## aqp8a.1 – Aqp8a protein in Danio rerio

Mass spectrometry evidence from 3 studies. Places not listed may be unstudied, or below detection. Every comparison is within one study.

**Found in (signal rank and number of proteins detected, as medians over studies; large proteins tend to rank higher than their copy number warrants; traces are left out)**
ventricle  no. 530 of 5000 (1 study)
atrium  no. 640 of 5300 (1 study)
heart atrium  no. 350 of 830 (1 study)
liver  no. 1900 of 5200 (1 study)